## Protein content of the postnatal day 30 mouse lens (rows 1–158 of 3165)

Whole lenses were dissected from one-month-old wild-type C57BL/6J mice and their proteins measured by isobaric-tag mass spectrometry. By this age the lens is largely made of mature, organelle-free fiber cells packed with crystallins.

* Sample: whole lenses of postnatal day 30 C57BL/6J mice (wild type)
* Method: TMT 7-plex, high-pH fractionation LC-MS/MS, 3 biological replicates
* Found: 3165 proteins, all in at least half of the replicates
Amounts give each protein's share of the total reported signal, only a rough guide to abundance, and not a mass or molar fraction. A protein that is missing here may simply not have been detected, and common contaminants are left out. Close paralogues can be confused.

| Rank | Gene name | Accession | Protein name | Abundance (%) | Found in |
| --- | --- | --- | --- | --- | --- |
| 1 | Cryaa | P24622 | Alpha-crystallin A chain | 18 | 3/3 |
| 2 | Crybb2 | P62696 | Beta-crystallin B2 | 12 | 3/3 |
| 3 | Crygb/Crygc | P04344 | Gamma-crystallin B | 9.9 | 3/3 |
| 4 | Cryab | P23927 | Alpha-crystallin B chain | 9.6 | 3/3 |
| 5 | Crybb1 | Q9WVJ5 | Beta-crystallin B1 | 6.6 | 3/3 |
| 6 | Crybb3 | Q9JJU9 | Beta-crystallin B3 | 6.4 | 3/3 |
| 7 | Crygc | Q61597 | Gamma-crystallin C | 5.3 | 3/3 |
| 8 | Cryge/Cryga/Crygf/… | Q03740 | Gamma-crystallin E | 5.2 | 3/3 |
| 9 | Crygs | O35486 | Gamma-crystallin S | 4.9 | 3/3 |
| 10 | Cryga | P04345 | Gamma-crystallin A | 2.2 | 3/3 |
| 11 | Cryba1 | P02525 | Beta-crystallin A1 | 2.2 | 3/3 |
| 12 | Cryba2 | Q9JJV1 | Beta-crystallin A2 | 1.8 | 3/3 |
| 13 | Cryba4 | Q9JJV0 | Beta-crystallin A4 | 1.4 | 3/3 |
| 14 | Fabp5 | Q05816 | Fatty acid-binding protein 5 | 0.99 | 3/3 |
| 15 | Crygd | P04342 | Gamma-crystallin D | 0.51 | 3/3 |
| 16 | Eef1a1 | P10126 | Elongation factor 1-alpha 1 | 0.31 | 3/3 |
| 17 | Ppia | P17742 | Peptidyl-prolyl cis-trans isomerase A | 0.26 | 3/3 |
| 18 | Gapdh | P16858 | Glyceraldehyde-3-phosphate dehydrogenase | 0.25 | 3/3 |
| 19 | Eno1 | P17182 | Alpha-enolase | 0.23 | 3/3 |
| 20 | Hspb1 | P14602 | Heat shock protein beta-1 | 0.22 | 3/3 |
| 21 | Pkm | P52480 | Pyruvate kinase PKM | 0.22 | 3/3 |
| 22 | Crygn | Q8VHL5 | Gamma-crystallin N | 0.22 | 3/3 |
| 23 | Sptan1 | P16546 | Spectrin alpha chain, non-erythrocytic 1 | 0.21 | 3/3 |
| 24 | Tuba1a/Tuba4a | P68369 | Tubulin alpha-1A chain | 0.21 | 3/3 |
| 25 | Actb/Acta2/Actc1 | P60710 | Actin, cytoplasmic 1 | 0.21 | 3/3 |
| 26 | Bfsp1 | A2AMT1 | Filensin | 0.2 | 3/3 |
| 27 | Hspa8/Hspa1b/Hspa2 | P63017 | Heat shock cognate 71 kDa protein | 0.19 | 3/3 |
| 28 | Bfsp2 | Q6NVD9 | Phakinin | 0.19 | 3/3 |
| 29 | Actbl2/Actb/Acta2/… | Q8BFZ3 | Beta-actin-like protein 2 | 0.14 | 3/3 |
| 30 | Eef2 | P58252 | Elongation factor 2 | 0.13 | 3/3 |
| 31 | Uchl1 | Q9R0P9 | Ubiquitin carboxyl-terminal hydrolase isozyme L1 | 0.13 | 3/3 |
| 32 | Hsp90aa1/Hsp90ab1 | P07901 | Heat shock protein HSP 90-alpha | 0.13 | 3/3 |
| 33 | Sptbn1/Sptb | Q62261 | Spectrin beta chain, non-erythrocytic 1 | 0.11 | 3/3 |
| 34 | Tkt | P40142 | Transketolase | 0.11 | 3/3 |
| 35 | Aldoc/Aldoa | P05063 | Fructose-bisphosphate aldolase C | 0.11 | 3/3 |
| 36 | Vim | P20152 | Vimentin | 0.11 | 3/3 |
| 37 | Gsn | P13020 | Gelsolin | 0.1 | 3/3 |
| 38 | Hsp90ab1 | P11499 | Heat shock protein HSP 90-beta | 0.096 | 3/3 |
| 39 | Ywhah/Ywhaq/Ywhag/… | P68510 | 14-3-3 protein eta | 0.091 | 3/3 |
| 40 | Pgk1 | P09411 | Phosphoglycerate kinase 1 | 0.091 | 3/3 |
| 41 | Vcp | Q01853 | Transitional endoplasmic reticulum ATPase | 0.086 | 3/3 |
| 42 | Cotl1 | Q9CQI6 | Coactosin-like protein | 0.077 | 3/3 |
| 43 | Ass1 | P16460 | Argininosuccinate synthase | 0.075 | 3/3 |
| 44 | Prdx1/Prdx4 | P35700 | Peroxiredoxin-1 | 0.075 | 3/3 |
| 45 | Aldh1a1 | P24549 | Aldehyde dehydrogenase 1A1 | 0.074 | 3/3 |
| 46 | Tubb2a/Tubb4a/Tubb3/… | Q7TMM9 | Tubulin beta-2A chain | 0.071 | 3/3 |
| 47 | Nme2/Nme1 | Q01768 | Nucleoside diphosphate kinase B | 0.07 | 3/3 |
| 48 | S100a6 | P14069 | Protein S100-A6 | 0.069 | 3/3 |
| 49 | Gstm1 | P10649 | Glutathione S-transferase Mu 1 | 0.069 | 3/3 |
| 50 | Grifin | Q9D1U0 | Grifin | 0.069 | 3/3 |
| 51 | Hspa5/Hspa8/Hspa1b/… | P20029 | Endoplasmic reticulum chaperone BiP | 0.068 | 3/3 |
| 52 | Aldh1a7/Aldh2/Aldh1a3/… | O35945 | Aldehyde dehydrogenase, cytosolic 1 | 0.062 | 3/3 |
| 53 | Lgsn | Q8CIX8 | Lengsin | 0.06 | 3/3 |
| 54 | Ipo5 | Q8BKC5 | Importin-5 | 0.058 | 3/3 |
| 55 | Plec | Q9QXS1 | Plectin | 0.057 | 3/3 |
| 56 | Gdi2 | Q61598 | Rab GDP dissociation inhibitor beta | 0.057 | 3/3 |
| 57 | Pgam2 | O70250 | Phosphoglycerate mutase 2 | 0.057 | 3/3 |
| 58 | Eef1g | Q9D8N0 | Elongation factor 1-gamma | 0.054 | 3/3 |
| 59 | Park7 | Q99LX0 | Parkinson disease protein 7 homolog | 0.051 | 3/3 |
| 60 | Ywhae | P62259 | 14-3-3 protein epsilon | 0.051 | 3/3 |
| 61 | Uba52/Rps27a/Ubc | P62984 | Ubiquitin-ribosomal protein eL40 fusion protein | 0.05 | 2/3 |
| 62 | Dync1h1 | Q9JHU4 | Cytoplasmic dynein 1 heavy chain 1 | 0.047 | 3/3 |
| 63 | Gja8 | P28236 | Gap junction alpha-8 protein | 0.047 | 3/3 |
| 64 | Pfn1 | P62962 | Profilin-1 | 0.046 | 3/3 |
| 65 | Gss | P51855 | Glutathione synthetase | 0.046 | 3/3 |
| 66 | Eif4a1/Eif4a2/Eif4a3 | P60843 | Eukaryotic initiation factor 4A-I | 0.046 | 3/3 |
| 67 | Ezr | P26040 | Ezrin | 0.045 | 3/3 |
| 68 | Gstp1 | P19157 | Glutathione S-transferase P 1 | 0.045 | 3/3 |
| 69 | Pgam1/Pgam2 | Q9DBJ1 | Phosphoglycerate mutase 1 | 0.044 | 3/3 |
| 70 | Tpi1 | P17751 | Triosephosphate isomerase | 0.043 | 3/3 |
| 71 | Aldoa | P05064 | Fructose-bisphosphate aldolase A | 0.043 | 3/3 |
| 72 | Ppib/Ppic/Ppia/… | P24369 | Peptidyl-prolyl cis-trans isomerase B | 0.041 | 3/3 |
| 73 | Paics | Q9DCL9 | Bifunctional phosphoribosylaminoimidazole carboxylase/phosphoribosylaminoimidazole succinocarboxamide synthetase | 0.04 | 3/3 |
| 74 | Anxa1 | P10107 | Annexin A1 | 0.039 | 3/3 |
| 75 | Prdx2 | Q61171 | Peroxiredoxin-2 | 0.039 | 3/3 |
| 76 | Capn3 | Q64691 | Calpain-3 | 0.038 | 3/3 |
| 77 | Cltc | Q68FD5 | Clathrin heavy chain 1 | 0.037 | 3/3 |
| 78 | Nap1l4 | Q78ZA7 | Nucleosome assembly protein 1-like 4 | 0.036 | 3/3 |
| 79 | Uba1 | Q02053 | Ubiquitin-like modifier-activating enzyme 1 | 0.036 | 3/3 |
| 80 | Ywhaz | P63101 | 14-3-3 protein zeta/delta | 0.035 | 3/3 |
| 81 | Rps3 | P62908 | Small ribosomal subunit protein uS3 | 0.034 | 3/3 |
| 82 | Rack1 | P68040 | Small ribosomal subunit protein RACK1 | 0.034 | 3/3 |
| 83 | Rpl3 | P27659 | Large ribosomal subunit protein uL3 | 0.033 | 3/3 |
| 84 | Nap1l1/Nap1l4 | P28656 | Nucleosome assembly protein 1-like 1 | 0.032 | 3/3 |
| 85 | Hbb-b1 | P02088 | Hemoglobin subunit beta-1 | 0.031 | 3/3 |
| 86 | H1-4/H1-2/H1-3 | P43274 | Histone H1.4 | 0.031 | 3/3 |
| 87 | Pebp1 | P70296 | Phosphatidylethanolamine-binding protein 1 | 0.03 | 3/3 |
| 88 | Pygm/Pygb | Q9WUB3 | Glycogen phosphorylase, muscle form | 0.03 | 3/3 |
| 89 | Ank2 | Q8C8R3 | Ankyrin-2 | 0.03 | 3/3 |
| 90 | Pygl/Pygm/Pygb | Q9ET01 | Glycogen phosphorylase, liver form | 0.029 | 3/3 |
| 91 | Rdx/Msn/Ezr | P26043 | Radixin | 0.029 | 3/3 |
| 92 | Dstn/Cfl2/Cfl1 | Q9R0P5 | Destrin | 0.029 | 3/3 |
| 93 | Tpt1 | P63028 | Translationally-controlled tumor protein | 0.027 | 3/3 |
| 94 | Rps2 | P25444 | Small ribosomal subunit protein uS5 | 0.027 | 3/3 |
| 95 | Cct8 | P42932 | T-complex protein 1 subunit theta | 0.027 | 3/3 |
| 96 | Rpl4 | Q9D8E6 | Large ribosomal subunit protein uL4 | 0.027 | 3/3 |
| 97 | Hspa4 | Q61316 | Heat shock 70 kDa protein 4 | 0.027 | 3/3 |
| 98 | Hbz/Hba | P06467 | Hemoglobin subunit zeta | 0.027 | 3/3 |
| 99 | Calm2 | P0DP27 | Calmodulin-2 | 0.027 | 3/3 |
| 100 | Ldha | P06151 | L-lactate dehydrogenase A chain | 0.026 | 3/3 |
| 101 | Stip1 | Q60864 | Stress-induced-phosphoprotein 1 | 0.026 | 3/3 |
| 102 | Rps27a | P62983 | Ubiquitin-ribosomal protein eS31 fusion protein | 0.026 | 3/3 |
| 103 | Rpl6 | P47911 | Large ribosomal subunit protein eL6 | 0.025 | 3/3 |
| 104 | Mip | P51180 | Lens fiber major intrinsic protein | 0.025 | 3/3 |
| 105 | Basp1 | Q91XV3 | Brain acid soluble protein 1 | 0.025 | 3/3 |
| 106 | Rpl7 | P14148 | Large ribosomal subunit protein uL30 | 0.025 | 3/3 |
| 107 | Hsp90b1 | P08113 | Endoplasmin | 0.024 | 3/3 |
| 108 | Cct6a | P80317 | T-complex protein 1 subunit zeta | 0.024 | 3/3 |
| 109 | Hba | P01942 | Hemoglobin subunit alpha | 0.024 | 3/3 |
| 110 | Cct4 | P80315 | T-complex protein 1 subunit delta | 0.024 | 3/3 |
| 111 | Kpnb1 | P70168 | Importin subunit beta-1 | 0.023 | 3/3 |
| 112 | Tcp1 | P11983 | T-complex protein 1 subunit alpha | 0.023 | 3/3 |
| 113 | Eno3 | P21550 | Beta-enolase | 0.023 | 3/3 |
| 114 | Cct2 | P80314 | T-complex protein 1 subunit beta | 0.023 | 3/3 |
| 115 | Eef1b | O70251 | Elongation factor 1-beta | 0.023 | 3/3 |
| 116 | Mdh1 | P14152 | Malate dehydrogenase, cytoplasmic | 0.023 | 3/3 |
| 117 | Pdia6 | Q922R8 | Protein disulfide-isomerase A6 | 0.023 | 3/3 |
| 118 | Ncl | P09405 | Nucleolin | 0.022 | 3/3 |
| 119 | Hnrnpa2b1/Hnrnpa1/Hnrnpa0/… | O88569 | Heterogeneous nuclear ribonucleoproteins A2/B1 | 0.022 | 3/3 |
| 120 | Fasn | P19096 | Fatty acid synthase | 0.022 | 3/3 |
| 121 | Ran | P62827 | GTP-binding nuclear protein Ran | 0.022 | 3/3 |
| 122 | Npl | Q9DCJ9 | N-acetylneuraminate lyase | 0.021 | 3/3 |
| 123 | Cct3 | P80318 | T-complex protein 1 subunit gamma | 0.021 | 3/3 |
| 124 | Glo1 | Q9CPU0 | Lactoylglutathione lyase | 0.021 | 3/3 |
| 125 | Rplp0 | P14869 | Large ribosomal subunit protein uL10 | 0.021 | 3/3 |
| 126 | Slc25a4/Slc25a5 | P48962 | ADP/ATP translocase 1 | 0.02 | 3/3 |
| 127 | Pabpc1 | P29341 | Polyadenylate-binding protein 1 | 0.02 | 3/3 |
| 128 | H2bc14/H2bc26 | P10854 | Histone H2B type 1-M | 0.02 | 3/3 |
| 129 | Rpl13 | P47963 | Large ribosomal subunit protein eL13 | 0.02 | 3/3 |
| 130 | Gstm5/Gstm1/Gstm2/… | P48774 | Glutathione S-transferase Mu 5 | 0.02 | 3/3 |
| 131 | Hspd1 | P63038 | 60 kDa heat shock protein, mitochondrial | 0.02 | 3/3 |
| 132 | Rps3a | P97351 | Small ribosomal subunit protein eS1 | 0.019 | 3/3 |
| 133 | Pdia3 | P27773 | Protein disulfide-isomerase A3 | 0.019 | 3/3 |
| 134 | Myh9 | Q8VDD5 | Myosin-9 | 0.019 | 3/3 |
| 135 | Cct7 | P80313 | T-complex protein 1 subunit eta | 0.018 | 3/3 |
| 136 | Wdr1 | O88342 | WD repeat-containing protein 1 | 0.018 | 3/3 |
| 137 | Cct5 | P80316 | T-complex protein 1 subunit epsilon | 0.018 | 3/3 |
| 138 | Rpl8 | P62918 | Large ribosomal subunit protein uL2 | 0.018 | 3/3 |
| 139 | Sptb | P15508 | Spectrin beta chain, erythrocytic | 0.018 | 3/3 |
| 140 | Eif3a | P23116 | Eukaryotic translation initiation factor 3 subunit A | 0.018 | 3/3 |
| 141 | Ckb | Q04447 | Creatine kinase B-type | 0.018 | 3/3 |
| 142 | Dbi | P31786 | Acyl-CoA-binding protein | 0.018 | 3/3 |
| 143 | Gpi | P06745 | Glucose-6-phosphate isomerase | 0.018 | 3/3 |
| 144 | Rpl12 | P35979 | Large ribosomal subunit protein uL11 | 0.018 | 3/3 |
| 145 | Anxa6 | P14824 | Annexin A6 | 0.017 | 3/3 |
| 146 | Dpysl2 | O08553 | Dihydropyrimidinase-related protein 2 | 0.017 | 3/3 |
| 147 | Dbnl | Q62418 | Drebrin-like protein | 0.017 | 3/3 |
| 148 | Calr | P14211 | Calreticulin | 0.016 | 3/3 |
| 149 | Eef1d | P57776 | Elongation factor 1-delta | 0.016 | 3/3 |
| 150 | Carhsp1 | Q9CR86 | Calcium-regulated heat stable protein 1 | 0.016 | 3/3 |
| 151 | Rpl11 | Q9CXW4 | Large ribosomal subunit protein uL5 | 0.016 | 3/3 |
| 152 | Alb | P07724 | Albumin | 0.016 | 3/3 |
| 153 | Rpl5 | P47962 | Large ribosomal subunit protein uL18 | 0.016 | 3/3 |
| 154 | Pdia4 | P08003 | Protein disulfide-isomerase A4 | 0.016 | 3/3 |
| 155 | Ywhag/Ywhab | P61982 | 14-3-3 protein gamma | 0.016 | 3/3 |
| 156 | Tmsb4x | P20065 | Thymosin beta-4 | 0.016 | 3/3 |
| 157 | Phgdh | Q61753 | D-3-phosphoglycerate dehydrogenase | 0.016 | 3/3 |
| 158 | Sod1 | P08228 | Superoxide dismutase [Cu-Zn] | 0.015 | 3/3 |

Crystallins account for most of the top of the list. Beta-crystallin B2 and gamma-crystallin S rank much higher than at earlier stages. Fatty acid-binding protein 5 and the lens fiber filament proteins filensin and phakinin are also prominent.